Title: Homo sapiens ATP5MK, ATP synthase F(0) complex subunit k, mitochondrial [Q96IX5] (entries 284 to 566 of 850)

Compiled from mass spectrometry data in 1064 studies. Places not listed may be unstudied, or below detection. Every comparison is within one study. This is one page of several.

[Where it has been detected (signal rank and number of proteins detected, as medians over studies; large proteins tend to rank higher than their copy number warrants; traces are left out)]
  cerebral organoids — no. 1500 of 5400 (9 studies, middle half 1200 to 1900)
  colorectal tumor — no. 1400 of 5100 (4 studies, 1200 to 1800)
  kidney tubulointerstitium — no. 1700 of 6800 (1 study)
  AML blasts — no. 1500 of 5800 (2 studies, 1200 to 1900)
  sputum — no. 1000 of 2600 (1 study)
  iPSC-derived neural stem cells — no. 780 of 1500 (1 study)
  HBEC3-KT cells — no. 1400 of 4600 (1 study)
  OCI-AML3 cells — no. 1500 of 5200 (2 studies, 1100 to 1800)
  A549-ACE2 cells — no. 1500 of 5400 (2 studies)
  cerebral cortex — no. 1500 of 5500 (4 studies, 480 to 2400)
  HMC3 cells — no. 1800 of 8100 (2 studies, 1000 to 2700)
  HEK293T cells — no. 1600 of 5800 (31 studies, middle half 710 to 2500)
  neural stem cells — no. 1900 of 8400 (2 studies, 1800 to 2000)
  OE33 cells — no. 1400 of 4600 (2 studies, 830 to 1900)
  trophectoderm-like cells — no. 1900 of 8600 (1 study)
  femoral artery — no. 1200 of 3600 (1 study)
  ME-1 cells — no. 1600 of 5800 (1 study)
  transplanted colon organoids — no. 1400 of 4700 (1 study)
  pancreatic islets — no. 1700 of 6900 (1 study)
  peripheral blood leukocytes — no. 1300 of 4100 (1 study)
  Hs 766T cells — no. 1100 of 2700 (1 study)
  NCI-H2030 cells — no. 1600 of 5600 (2 studies, 1500 to 1700)
  GP2d cells — no. 1600 of 6200 (1 study)
  A549-ACE2 cells (Homo sapiens with Severe acute respiratory syndrome coronavirus 2) — no. 1500 of 5400 (2 studies, 1500 to 1600)
  DKFZ-BT40 cells — no. 1600 of 5600 (1 study)
  H1975 cells — no. 1200 of 3000 (1 study)
  colon mucosa — no. 1200 of 3300 (3 studies, 970 to 1500)
  brain organoids (Homo sapiens with Oropouche virus) — no. 1500 of 5200 (1 study)
  SIG-M5 cells — no. 1600 of 5800 (1 study)
  type 2 skeletal muscle fibers — no. 940 of 1900 (1 study)
  lentoid bodies — no. 2000 of 8700 (1 study)
  A549-ACE2 cells (Homo sapiens with Severe acute respiratory syndrome-related coronavirus) — no. 1600 of 5700 (1 study)
  foreskin fibroblasts — no. 1200 of 3000 (3 studies, 1100 to 4100)
  colon submucosa/wall — no. 1200 of 3000 (1 study)
  BeWo b30 cells — no. 1400 of 4000 (1 study)
  PC-3 cells — no. 1800 of 6900 (7 studies, 870 to 2500)
  adrenal gland — no. 1800 of 6900 (2 studies, 1600 to 2000)
  memory T cells — no. 1600 of 5500 (1 study)
  iPSC-derived neural stem cells (Homo sapiens with Dengue virus) — no. 840 of 1500 (1 study)
  Huh-7 Lunet cells — no. 1100 of 2700 (1 study)
  HFF-1 cells (Homo sapiens with Human betaherpesvirus 5) — no. 1500 of 5100 (1 study)
  KM12L4a cells — no. 1600 of 5600 (1 study)
  LUHMES cells — no. 1500 of 4700 (2 studies, 1100 to 1900)
  ovarian tumor — no. 1900 of 7300 (3 studies, 1500 to 3300)
  esophagus — no. 1700 of 5800 (3 studies, 720 to 2000)
  NCI-H1975 cells — no. 2000 of 7900 (1 study)
  colon — no. 1300 of 3300 (4 studies, 260 to 1400)
  KGN cells — no. 1400 of 4100 (3 studies, 500 to 2600)
  cardiac fibroblasts — no. 1100 of 2400 (1 study)
  SW620 cells — no. 1800 of 6500 (5 studies, 630 to 4000)
  HCT116 cells — no. 1600 of 5400 (26 studies, middle half 1200 to 2100)
  H1688 cells — no. 1000 of 2200 (1 study)
  SW480 cells — no. 1900 of 7400 (6 studies, 580 to 3700)
  Calu-3 cells (Homo sapiens with Severe acute respiratory syndrome coronavirus 2) — no. 1700 of 5800 (2 studies, 1200 to 2200)
  OCI-AML2 cells — no. 1600 of 5200 (2 studies, 1200 to 2000)
  dermal lymphatic endothelial cells — no. 1500 of 4600 (1 study)
  myospheres — no. 1100 of 2500 (1 study)
  HAP1 cells — no. 1900 of 7100 (10 studies, middle half 1300 to 3400)
  RKO cells — no. 1800 of 5900 (7 studies, 1400 to 3100)
  P12-ICHIKAWA cells — no. 1300 of 3300 (1 study)
  lung adenocarcinoma cells — no. 1900 of 7100 (2 studies, 1300 to 2600)
  KARPAS-45 cells — no. 1300 of 3400 (1 study)
  PLB-985 cells — no. 1800 of 5900 (1 study)
  monocytes — no. 1300 of 3400 (2 studies, 1100 to 1600)
  1411H cells — no. 1100 of 2100 (1 study)
  sonicate fluid — no. 1200 of 2700 (1 study)
  SaOS-2 cells — no. 1700 of 5400 (2 studies, 910 to 2500)
  SKOV3-IP1 cells — no. 1900 of 6300 (1 study)
  meninges — no. 1200 of 2400 (1 study)
  cortical organoids — no. 1700 of 5500 (2 studies, 1700 to 1800)
  lymph node — no. 1100 of 2000 (1 study)
  CHLA-266 cells — no. 1200 of 2700 (1 study)
  Kasumi-1 cells — no. 1700 of 5200 (2 studies, 1200 to 2200)
  duodenum — no. 910 of 1500 (1 study)
  epidermis — no. 1000 of 1900 (1 study)
  THP-1 cells — no. 1700 of 4800 (13 studies, middle half 1000 to 2100)
  MM.1S cells — no. 1800 of 5900 (5 studies, 680 to 4100)
  JHOC-5 cells — no. 2000 of 6900 (2 studies, 1300 to 2600)
  SK-OV-3 cells — no. 1700 of 4800 (3 studies, 1400 to 2300)
  HCT-15 cells — no. 1800 of 5900 (2 studies, 1200 to 2400)
  U-87 MG cells — no. 2100 of 7400 (3 studies, 1900 to 2200)
  dorsolateral prefrontal cortex — no. 1300 of 2800 (1 study)
  keratinocytes — no. 1500 of 4100 (4 studies, 480 to 2600)
  LM3 cells — no. 1700 of 5300 (1 study)
  RPE1 cells — no. 1500 of 3800 (2 studies, 1100 to 1900)
  NLF cells — no. 1400 of 3600 (1 study)
  U2OS cells — no. 1700 of 5200 (14 studies, middle half 920 to 2300)
  teratoma — no. 1400 of 3400 (1 study)
  451Lu cells — no. 1500 of 4000 (1 study)
  neuroblastoma cells — no. 1500 of 3800 (1 study)
  PL-21 cells — no. 1800 of 5700 (1 study)
  MO3.13 cells — no. 1400 of 3200 (1 study)
  CCRF-CEM cells — no. 1500 of 3600 (1 study)
  hepatic progenitor cells — no. 1400 of 3400 (1 study)
  HSB-2 cells — no. 1400 of 3300 (1 study)
  AC16 cells (Homo sapiens with Severe acute respiratory syndrome coronavirus 2) — no. 1600 of 4400 (1 study)
  enteroids — no. 1900 of 6300 (1 study)
  KG-1 cells — no. 1900 of 6000 (1 study)
  WM-266-4 cells — no. 1200 of 2500 (1 study)
  SNU-387 cells — no. 2000 of 6300 (2 studies, 1900 to 2000)
  liver spheroids — no. 1500 of 3700 (2 studies, 650 to 2400)
  iPSC-derived podocytes — no. 1400 of 3400 (1 study)
  RS4;11 cells — no. 1900 of 5800 (1 study)
  OCI-AML5 cells — no. 1900 of 5900 (1 study)
  bladder cancer cell lines — no. 1700 of 4900 (1 study)
  thyroid gland — no. 1600 of 4100 (2 studies)
  PEER cells — no. 1400 of 3400 (1 study)
  HSMM-C3 cells — no. 1600 of 4100 (1 study)
  H441 cells — no. 2200 of 7700 (2 studies, 660 to 3700)
  breast — no. 1800 of 5000 (2 studies, 1000 to 2500)
  stem cell-derived cardiomyocyte aggregates — no. 1600 of 4000 (1 study)
  ALL-SIL cells — no. 1400 of 3300 (1 study)
  Mono-Mac-6 cells — no. 1900 of 6000 (1 study)
  blood — no. 1500 of 3400 (1 study)
  DLD-1 cells — no. 1700 of 4600 (7 studies, 980 to 2100)
  A549 cells (Homo sapiens with Influenza A virus) — no. 2100 of 7100 (4 studies, 370 to 3100)
  epidermis of skin equivalent — no. 1500 of 3700 (1 study)
  placenta barrier model — no. 2100 of 7000 (1 study)
  retina — no. 1600 of 4100 (2 studies, 880 to 2400)
  thymus — no. 1400 of 3100 (1 study)
  T-ALL cells — no. 2200 of 7500 (1 study)
  MKN cells — no. 1200 of 2200 (1 study)
  MOLT-16 cells — no. 1500 of 3400 (1 study)
  hESC-derived organoids — no. 2200 of 7200 (1 study)
  HT-1080 cells — no. 1800 of 5000 (5 studies, 420 to 2700)
  MDA-MB-231 cells — no. 1800 of 4800 (22 studies, middle half 1300 to 2400)
  thoracic aorta — no. 2100 of 6800 (1 study)
  HepAD38 cells — no. 1700 of 4400 (1 study)
  trophoblast stem cells — no. 1900 of 5200 (2 studies, 870 to 2800)
  2102Ep cells — no. 1500 of 3200 (1 study)
  urothelial tumoroids — no. 1600 of 3800 (1 study)
  THP-1 cells (Homo sapiens with Semliki Forest virus) — no. 1800 of 4900 (1 study)
  bone marrow leukemic blasts — no. 1200 of 2200 (1 study)
  MM6 cells — no. 2000 of 5900 (1 study)
  PL45 cells — no. 1300 of 2500 (1 study)
  right atrium — no. 1900 of 5200 (2 studies, 800 to 3000)
  alveolar type 2 epithelial cells — no. 1300 of 2600 (1 study)
  DU145 cells — no. 2100 of 6200 (2 studies, 1800 to 2300)
  H4 neuroglioma cells — no. 1500 of 3500 (1 study)
  SKM-1 cells — no. 2000 of 6000 (1 study)
  bone marrow mesenchymal stromal cells — no. 1800 of 4800 (2 studies, 1000 to 2700)
  AGS cells — no. 1900 of 5300 (3 studies, 1700 to 2700)
  B-ALL cells — no. 1100 of 1800 (1 study)
  distal colon — no. 1100 of 1600 (1 study)
  HEL92.1.7 cells — no. 2000 of 5800 (1 study)
  appendix — no. 1200 of 2000 (1 study)
  urothelial tumor cells — no. 1600 of 3700 (1 study)
  HUVEC-CS cells — no. 2100 of 5900 (1 study)
  Ishikawa cells — no. 2200 of 6800 (1 study)
  prostate tumor xenograft — no. 1000 of 1500 (1 study)
  epidermal keratinocytes — no. 1600 of 3400 (2 studies, 910 to 2200)
  monocyte-derived dendritic cells — no. 1200 of 2100 (1 study)
  tumor-associated macrophages — no. 1800 of 4700 (2 studies, 1400 to 2300)
  HPB-ALL cells — no. 1500 of 3200 (1 study)
  skin-derived mast cells — no. 1700 of 4100 (1 study)
  aortic valve — no. 1700 of 3800 (1 study)
  Huh7 cells (Homo sapiens with SARS coronavirus) — no. 2200 of 6500 (1 study)
  naive T cells — no. 2000 of 5400 (1 study)
  COR-L24 cells — no. 2500 of 8500 (1 study)
  retinal pigment epithelium — no. 2300 of 7100 (1 study)
  HPNE cells — no. 1900 of 4900 (1 study)
  CD8+ T cells — no. 1500 of 2800 (2 studies, 1300 to 1600)
  lung — no. 1800 of 4000 (6 studies, 1100 to 3400)
  tumor pericytes — no. 2100 of 5600 (1 study)
  breast cell lines — no. 1400 of 2300 (1 study)
  lung tumor — no. 2100 of 5700 (4 studies, 1400 to 3200)
  nasal epithelium ALI culture (Homo sapiens with Severe acute respiratory syndrome coronavirus 2) — no. 1800 of 4300 (1 study)
  WM239A cells — no. 2400 of 7200 (1 study)
  limbal epithelial stem cells — no. 1800 of 4100 (1 study)
  SW48 cells — no. 1600 of 3400 (1 study)
  GAMG cells — no. 2400 of 7000 (2 studies, 2300 to 2400)
  C-28/I2 cells — no. 1700 of 3800 (1 study)
  Capan-2 cells — no. 1700 of 3700 (2 studies, 1600 to 1900)
  KG-1a cells — no. 2200 of 6000 (1 study)
  gingival crevicular fluid (Homo sapiens with microbial community) — no. 1400 of 2500 (1 study)
  SK-N-SH cells (Homo sapiens with Severe acute respiratory syndrome coronavirus 2) — no. 1900 of 4600 (1 study)
  coronary artery endothelial cells — no. 1800 of 3900 (2 studies, 1500 to 2100)
  nasal epithelium ALI culture — no. 1900 of 4300 (1 study)
  pancreatic cancer cells — no. 2400 of 7000 (2 studies, 1600 to 3200)
  HLE-B3 cells — no. 2000 of 4600 (1 study)
  medulloblastoma — no. 2600 of 7700 (2 studies, 1800 to 3300)
  neural stem cell spheroids — no. 1500 of 2600 (1 study)
  MelJuSo cells — no. 2100 of 5000 (2 studies, 1100 to 3100)
  SK-MEL-2 cells — no. 2400 of 6600 (1 study)
  visceral adipose tissue — no. 1500 of 2500 (1 study)
  Burkitt lymphoma tumor — no. 2100 of 4900 (1 study)
  iPSC-derived cortical neurons — no. 2200 of 5500 (2 studies, 1500 to 2900)
  CD3+ T cells — no. 1700 of 3100 (1 study)
  RERF-LC-KJ cells — no. 1700 of 3300 (1 study)
  KM12 cells — no. 2200 of 5500 (2 studies, 1800 to 2600)
  brain — no. 2100 of 5100 (3 studies, 220 to 2200)
  internal thoracic artery endothelial cells — no. 1600 of 3000 (1 study)
  U937 cells — no. 2000 of 4600 (4 studies, 1700 to 2400)
  KYSE-270 cells — no. 2700 of 8300 (1 study)
  umbilical cord blood — no. 1400 of 2200 (1 study)
  Huh7 cells (Homo sapiens with Severe acute respiratory syndrome coronavirus 2) — no. 2300 of 5900 (2 studies, 1300 to 3300)
  colon organoids — no. 2600 of 7500 (1 study)
  Caki-1 cells — no. 1800 of 3400 (1 study)
  OCI cells — no. 1600 of 2900 (1 study)
  induced regulatory T cells — no. 1800 of 3500 (1 study)
  UT-7 cells — no. 2300 of 5900 (1 study)
  synovial fibroblasts — no. 2400 of 6000 (1 study)
  MFM223 and MDA-MB-231 cells — no. 2600 of 6900 (1 study)
  intermediate monocytes — no. 2000 of 4100 (1 study)
  anus — no. 1600 of 2600 (1 study)
  UM-UC-3 cells — no. 2000 of 4100 (2 studies, 1900 to 2100)
  monocytes (Homo sapiens with Zika virus) — no. 1700 of 2800 (1 study)
  EGI-1 cells — no. 2400 of 5800 (1 study)
  WPMY-1 cells — no. 1700 of 3100 (1 study)
  HPAF-II cells — no. 1600 of 2700 (3 studies, 470 to 2400)
  JeKo-1 cells — no. 2300 of 5500 (1 study)
  peripheral blood mononuclear cells — no. 2500 of 6100 (4 studies, 1600 to 3000)
  RPTEC/TERT1 cells — no. 2000 of 4000 (1 study)
  cortical neurons — no. 1500 of 2200 (1 study)
  Ewing sarcoma cells — no. 2700 of 7300 (1 study)
  trophectoderm stem cells — no. 1700 of 3000 (1 study)
  SK-MEL-147 cells — no. 2800 of 8000 (1 study)
  cancer-associated fibroblasts — no. 2600 of 6700 (2 studies, 1000 to 4200)
  BLM cells — no. 2800 of 7700 (1 study)
  iPSC-derived cardioids — no. 2200 of 4600 (1 study)
  stem cell-derived cerebral organoids — no. 2400 of 5600 (1 study)
  acute myeloid leukemia cells — no. 2100 of 4300 (1 study)
  SeAx cells — no. 1900 of 3500 (1 study)
  NT2-D1 cells — no. 2200 of 4800 (1 study)
  LS174T cells — no. 2200 of 4700 (2 studies, 1600 to 2900)
  CFPAC-1 cells — no. 1500 of 2300 (1 study)
  PNT1A cells — no. 2400 of 5300 (1 study)
  activated CD4+ T cells — no. 1900 of 3400 (1 study)
  Tig120 fibroblasts — no. 1900 of 3500 (1 study)
  NB4 cells — no. 2300 of 4900 (2 studies, 1900 to 2600)
  SCC61 cells — no. 1900 of 3300 (1 study)
  adipose-derived stem cells — no. 1800 of 3100 (1 study)
  LPS141 cells — no. 2700 of 6600 (1 study)
  blood neutrophils — no. 2100 of 4000 (6 studies, 1200 to 2700)
  BxPC-3 cells — no. 1900 of 3300 (3 studies, 1600 to 2100)
  SET-2 cells — no. 2600 of 5900 (1 study)
  SK-N-SH cells — no. 1900 of 3300 (1 study)
  olfactory neuroepithelial cells — no. 1800 of 2900 (1 study)
  VM-Cub-1 cells — no. 1700 of 2400 (1 study)
  QBI-293 cells — no. 2800 of 7000 (1 study)
  SK-N-BE(2) cells (Homo sapiens with Human alphaherpesvirus 3) — no. 2500 of 5600 (1 study)
  SF188 cells — no. 1800 of 2800 (1 study)
  OMM2.3 cells — no. 2000 of 3300 (1 study)
  tonsil — no. 2400 of 5000 (1 study)
  A549-hACE2 cells — no. 2800 of 6700 (1 study)
  BE(2)-C cells — no. 2000 of 3500 (1 study)
  urinary bladder — no. 2300 of 4600 (1 study)
  MOLT-4 cells — no. 2700 of 6100 (1 study)
  RMG-1 cells — no. 1700 of 2500 (1 study)
  LOUCY cells — no. 2100 of 3600 (1 study)
  induced hepatocytes — no. 2600 of 5900 (1 study)
  Huh7 cells (Homo sapiens with MERS coronavirus) — no. 2900 of 6900 (1 study)
  iPSC-derived myoblasts — no. 2600 of 5700 (1 study)
  H4 cells — no. 2500 of 5100 (1 study)
  SW1990 cells — no. 3000 of 7000 (1 study)
  AsPC-1 cells — no. 2200 of 4000 (3 studies, 1300 to 4500)
  Ewing sarcoma xenograft tumors (Homo sapiens with Mus musculus) — no. 2700 of 5600 (1 study)
  Caco-2 cells (Homo sapiens with Severe acute respiratory syndrome coronavirus 2) — no. 2500 of 5100 (2 studies, 2200 to 2900)
  VL-17A cells — no. 2800 of 6100 (1 study)
  organotypic epidermis — no. 3000 of 6700 (1 study)
  pancreas — no. 2900 of 6300 (2 studies, 2000 to 3800)
  H226 cells — no. 2000 of 3100 (1 study)
  iPSC-derived retinal pigment epithelium — no. 3200 of 7600 (1 study)
  circulating osteoprogenitor cells — no. 2000 of 2900 (1 study)
  A549-hACE2 cells (Homo sapiens with Severe acute respiratory syndrome coronavirus 2) — no. 3000 of 6700 (1 study)
  SK-N-SH cells (Homo sapiens with West Nile virus) — no. 2100 of 3200 (1 study)
  HK-2 cells (Homo sapiens with Severe acute respiratory syndrome coronavirus 2) — no. 2400 of 4300 (1 study)
  medulloblastoma tumor — no. 3400 of 8300 (1 study)
  OE19 cells — no. 2100 of 3200 (1 study)
  A431/CCKBR cells — no. 2200 of 3500 (1 study)
  colorectal adenoma — no. 2700 of 5200 (2 studies, 2400 to 3000)
  endothelial cells — no. 2400 of 4300 (1 study)
  UPMM3 cells — no. 2100 of 3200 (1 study)
  ECRF24 cells — no. 2200 of 3300 (1 study)
  ACHN cells — no. 2200 of 3400 (1 study)
  SK-N-SH cells (Homo sapiens with Japanese encephalitis virus) — no. 2100 of 3200 (1 study)
  SK-MEL-28 cells — no. 3200 of 7000 (2 studies, 1400 to 4900)
  3D bone model — no. 2200 of 3300 (1 study)
  DAOY cells — no. 2900 of 5900 (2 studies, 2800 to 3100)
  luminal progenitor cells — no. 2900 of 5800 (1 study)
  differentiated neurons — no. 2200 of 3200 (1 study)
  SU.86.86 cells — no. 3400 of 7900 (1 study)
  prostate cancer cells — no. 3200 of 7100 (3 studies, 1300 to 3300)